## Centrosomal protein of 57 kDa (CEP57), Homo sapiens

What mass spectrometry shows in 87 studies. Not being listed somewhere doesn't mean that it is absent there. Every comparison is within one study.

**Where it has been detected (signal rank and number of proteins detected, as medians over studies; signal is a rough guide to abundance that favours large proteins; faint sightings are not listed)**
hCMEC/D3 cells | rank 1500 of 3200 (1 study)
neutrophils | rank 1500 of 2500 (1 study)
RC-K8 cells | rank 3300 of 7800 (1 study)
T-REx-293 cells | rank 3600 of 8900 (1 study)
2-cell embryo | rank 3200 of 6100 (1 study)
CD4+ T cells | rank 3600 of 7700 (1 study)
nasal epithelium ALI culture | rank 2700 of 4300 (1 study)
HEL92.1.7 cells | rank 3200 of 5800 (1 study)
nasal epithelium ALI culture (Homo sapiens with Severe acute respiratory syndrome coronavirus 2) | rank 2900 of 4300 (1 study)
Jurkat cells | rank 3900 of 7700 (3 studies, 3500 to 5700)
U-937 cells | rank 3400 of 5800 (1 study)
MM.1S cells | rank 3700 of 7100 (2 studies, 3200 to 4200)
naive T cells | rank 3300 of 5400 (1 study)
germinal vesicle oocytes | rank 3600 of 6000 (1 study)
OCI-Ly1 cells | rank 4200 of 7900 (1 study)
HL-60 cells | rank 3600 of 5700 (1 study)
MV4-11 cells | rank 3600 of 6000 (1 study)
SEM cells | rank 4300 of 8100 (1 study)
NCI-H929 cells | rank 4400 of 8500 (1 study)
sperm | rank 4000 of 6800 (2 studies, 3300 to 4600)
Merkel cell carcinoma xenograft tumor (Homo sapiens with Mus musculus) | rank 5200 of 11000 (1 study)
LM2 cells | rank 4400 of 7400 (1 study)
K562 cells | rank 4600 of 8100 (3 studies, 3300 to 5200)
peripheral blood mononuclear cells | rank 3900 of 5900 (2 studies, 3600 to 4300)
OPM-2 cells | rank 4700 of 8100 (1 study)
ML-2 cells | rank 3900 of 5800 (1 study)
NALM-6 cells | rank 4700 of 8100 (1 study)
HT-29 cells | rank 4300 of 6800 (1 study)
T-ALL cells | rank 4600 of 7500 (1 study)
HEK293T cells | rank 4300 of 6300 (3 studies, 2700 to 4900)
iPSC-derived cardiac cells | rank 4500 of 6800 (1 study)
LP-1 cells | rank 4900 of 8100 (1 study)
ARPE-19 cells | rank 5000 of 8300 (1 study)
JJN-3 cells | rank 5200 of 8400 (1 study)
CD34+ hematopoietic stem/progenitor cells | rank 4700 of 7000 (1 study)
embryoid bodies | rank 5600 of 9500 (1 study)
NCI-H660 cells | rank 5600 of 9500 (1 study)
induced pluripotent stem cells | rank 5000 of 7600 (2 studies, 4500 to 5500)
iPSC-derived neural cells | rank 5200 of 8300 (1 study)
leukemic stem/progenitor cells | rank 5200 of 7800 (1 study)
SH-SY5Y cells | rank 5700 of 8600 (2 studies, 5300 to 6100)
Mast97 cells | rank 5800 of 8700 (1 study)
mobilized peripheral blood CD34+ cells | rank 5700 of 8300 (1 study)
D283 Med cells | rank 6100 of 9600 (1 study)
trophectoderm-like cells | rank 5800 of 8600 (1 study)
KCNR cells | rank 5900 of 8700 (1 study)
MAST109 cells | rank 6000 of 8700 (1 study)
iPSC-derived cardiomyocytes | rank 7100 of 11000 (1 study)
Huh7 cells | rank 7500 of 11000 (1 study)
MDA-MB-468 cells | rank 7500 of 11000 (1 study)
LS180 cells | rank 7500 of 11000 (1 study)
SK-MEL-28 cells | rank 7500 of 11000 (1 study)

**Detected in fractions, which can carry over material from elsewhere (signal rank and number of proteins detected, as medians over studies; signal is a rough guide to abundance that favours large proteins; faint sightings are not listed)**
KE-37 cells, centrosomes | rank 44 of 3000 (1 study)
H1299 cells, nuclear inclusions | rank 900 of 3300 (1 study)

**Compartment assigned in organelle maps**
mitochondrion (UniProt gives nucleus and cytoplasm) | NCI-H1568 cells, NCI-H1975 cells, NCI-H2009 cells, NCI-H727 cells
mitochondrial membrane (UniProt gives nucleus and cytoplasm) | HCC827 cells, NCI-H322 cells, U251 cells

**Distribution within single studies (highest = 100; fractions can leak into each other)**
haematopoietic and lymphoid cancer cell lines 100, esophagus cancer cell lines 84, upper aerodigestive tract cancer cell lines 69, ovary cancer cell lines 69, down to kidney cancer cell lines 34
COG-LL-394h cells 100, HPB-ALL cells 79, 380 cells 74, LC4-1 cells 71, down to TANOUE cells 37

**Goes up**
cortical organoids (IDMA medium) vs undifferentiated iPSCs — 10-week cortical organoids differentiated from human induced pluripotent stem cells vs human induced pluripotent stem cells (UCLiOO017-A-1 line) — quantified only in IDMA organoid (n=3)
polychromatophilic stage vs late basophilic stage — FACS-sorted erythroid cells from in vitro differentiation of human CD34+ hematopoietic stem and progenitor cells — 1.8× (n=4)
MG132 vs DMSO in complete medium — human HEK293T cells — 2.2× (n=4)
MG132 vs DMSO in cysteine-free medium — human HEK293T cells — 2.9× (n=4)
narciclasine (24 h) vs DMSO — human HMC3 microglial cells — 1.5× (n=3)
8 uM Bortezomib (4 h) vs untreated, proliferative cells — human IMR90 lung fibroblasts — 1.7× (n=4)
Ngn2-induced neurons (18 days) vs hiPSCs — human hiPSC-derived Ngn2-induced neurons vs human hiPSCs — 2.2× (n=2)
day 9 of differentiation vs day 0 iPSCs — human Ff-I01 iPSCs differentiated into hepatocyte-like cells in 2D culture — 1.6× (n=3)
activation for 18 h vs unstimulated — human Jurkat T cells — 1.5× (n=3)
pitavastatin plus GGPP vs pitavastatin alone, in BRAF-inhibitor resistant cells — human K029A melanoma cells — 1.4× (n=3)
3 nM carfilzomib (16 h) vs DMSO — human OPM2 multiple myeloma cells — 1.4× (n=3)
100 mM ethanol for 48 h vs untreated — human VL-17A cells (HepG2 derivative overexpressing alcohol dehydrogenase and CYP2E1) — 1.7× (n=5)

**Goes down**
A. baumannii outer membrane vesicles (100 μg/ml, 3 h) vs PBS — human A549 lung epithelial cells — 2× (n=5)
adrenocortical tumour vs normal adrenal tissue — adrenal gland tissue from children — 1.8× (n=32)
EBV infection (2 days) vs uninfected — primary B cells isolated from human peripheral blood and cultured — 1.5× (n=3)
EBV infection (4 days) vs uninfected — primary B cells isolated from human peripheral blood and cultured — 3.1× (n=3)
EBV infection (7 days) vs uninfected — primary B cells isolated from human peripheral blood and cultured — 3.4× (n=3)
EBV infection (14 days) vs uninfected — primary B cells isolated from human peripheral blood and cultured — 3.2× (n=3)
EBV infection (28 days) vs uninfected — primary B cells isolated from human peripheral blood and cultured — 3.2× (n=3)
covalent PIN1 inhibitor CL41 vs DMSO — cultured human cells — 1.5× (n=2)
orthochromatic stage vs polychromatophilic stage — FACS-sorted erythroid cells from in vitro differentiation of human CD34+ hematopoietic stem and progenitor cells — 1.5× (n=4)
hypoxia (1% O2, 1 week) vs normoxia (21% O2) — human HEK293 wild-type cells — quantified only in Normoxia (n=3)
chronic heat stress 39 °C for 4 days vs 37 °C, Hsp90α knockout — human HEK293T cells — 1.7× (n=3)
MVA infection (8 h) vs mock-infected — human HFFF-TERT telomerase-immortalised foreskin fibroblasts — 1.9× (n=2)
MVA infection (12 h) vs mock-infected — human HFFF-TERT telomerase-immortalised foreskin fibroblasts — 2.9× (n=2)
MVA infection (18 h) vs mock-infected — human HFFF-TERT telomerase-immortalised foreskin fibroblasts — 5× (n=2)
MVA infection with cytosine arabinoside (18 h) vs mock-infected — human HFFF-TERT telomerase-immortalised foreskin fibroblasts — 1.8× (n=2)
Inflachromene (5 days) vs untreated — proliferative early-passage human IMR90 lung fibroblasts — quantified only in untreated (n=3)
day 2 vs day 0 of neuronal differentiation — H9 human embryonic stem cells differentiating into induced neurons by NGN2 induction — 1.7× (n=2)
day 4 vs day 0 of neuronal differentiation — H9 human embryonic stem cells differentiating into induced neurons by NGN2 induction — 2× (n=2)
day 6 vs day 0 of neuronal differentiation — H9 human embryonic stem cells differentiating into induced neurons by NGN2 induction — 1.8× (n=2)
day 8 vs day 0 of neuronal differentiation — H9 human embryonic stem cells differentiating into induced neurons by NGN2 induction — 2.2× (n=2); this study has 2 more such comparisons
pitavastatin (24 h) vs DMSO, in BRAF-inhibitor resistant cells — human K029A melanoma cells — 1.4× (n=3)
pitavastatin (24 h) vs DMSO, in LacZ-expressing cells — chronically BRAF-inhibitor adapted human K029A melanoma cells — 1.5× (n=3)
MALAT1 knockdown vs negative control — human LM3 hepatocellular carcinoma cells — quantified only in control (n=3)
5 uM brequinar (24 h) vs DMSO — human PaTu-8988T pancreatic cancer cells — 1.5× (n=3)
hypoxia vs normoxia, both at pH 6.4 — human SW1222 colorectal cancer cells — 2.3× (n=3)
DON vs untreated — human U1 promonocytic cells latently infected with HIV-1 — 1.4× (n=3)
DON plus prostratin vs untreated — human U1 promonocytic cells latently infected with HIV-1 — 1.4× (n=3)
prostratin vs untreated — human U937 promonocytic cells — 1.7× (n=3)

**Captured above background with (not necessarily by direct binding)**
guanidine-extracted ECM-enriched fraction vs tissue lysis buffer soluble fraction — engineered vascular tissues (fibrin-based 3D hydrogels) from primary human aortic smooth muscle cells, deglycosylated — quantified only in GuHCl ECM (n=7)
late endosome/lysosome APEX2 (LAMTOR1) vs cytosolic APEX2 (NES) — streptavidin pull-downs of APEX2-biotinylated proteins from human HEK293T cells — 2.3× (n=3)
His6-Max pull-down vs His6-GFP control pull-down — His6-tagged bait pull-downs on m-IMAC columns from human MCF-7 cell lysate — 2.9× (n=3, technical repeats)
MFN2 pull-down vs IgG control pull-down, in wild-type cells — anti-MFN2 immunoprecipitations from human MShef11 embryonic stem cells vs anti-IgG control immunoprecipitations from human MShef11 embryonic stem cells — quantified only in WT MFN2 IP (n=3)
CXXC1 pull-down vs IgG control — anti-IgG, anti-CXXC1 and anti-SETD1 immunoprecipitations from human multiple myeloma cells — quantified only in CXXC1 IP (n=4)
EVI1 IP vs IgG IP, in 4x PLASS control cells — anti-EVI1 immunoprecipitates from nuclear lysates of human MUTZ3 cells vs IgG control immunoprecipitates from nuclear lysates of human MUTZ3 cells — quantified only in EVI1 IP PLASS (n=3)
TurboID-TRIM52 pull-down vs TurboID-EGFP pull-down, both with epoxomicin — streptavidin pull-downs of biotinylated proteins from human RKO cells expressing TurboID-TRIM52 vs streptavidin pull-downs of biotinylated proteins from human RKO cells expressing TurboID-EGFP — 4.1× (n=3)

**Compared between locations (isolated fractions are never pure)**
nucleus vs cytosol, resting cells — Homo sapiens CD4+ T cells — 2.1× higher (n=3)

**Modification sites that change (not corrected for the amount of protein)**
S388 phosphorylation (Q86XR8): vvDD-IL2 vaccinia virus infection vs mock — human PANC-1 pancreatic carcinoma cells — 1.6× lower (n=4)
S53 phosphorylation (Q86XR8): MRTX1257 (24 h) vs DMSO — human MIA PaCa-2 pancreatic cancer cells — 1.7× lower (n=4)
S53 phosphorylation (Q86XR8): vvDD-IL2 vaccinia virus infection vs mock — human PANC-1 pancreatic carcinoma cells — 1.4× lower (n=4)
S53 phosphorylation (Q86XR8): copanlisib (24 h) vs vehicle control (24 h) — human pancreatic ductal adenocarcinoma cells — 1.7× lower (n=3)
S53 phosphorylation (Q86XR8): okadaic acid vs untreated — human retinal pigment epithelial cells — 1.7× lower (n=3)
S53 phosphorylation (Q86XR8): 4 days vs 0 min of differentiation — human pluripotent stem cells differentiating into cerebral organoids — 1.4× lower (n=4)
S55 phosphorylation (Q86XR8): GLP-1 (100 nM) vs buffer with 10 mM glucose — human pancreatic islets from an organ donor — 3.6× higher (n=4)
S55 phosphorylation (Q86XR8): additional 10% serum (10 min) vs untreated — human SU-DHL-4 cells — 96× lower (n=4)
T58 phosphorylation (Q86XR8): 10% serum (10 min) vs untreated — human DLD-1 cells — 2.9× higher (n=4)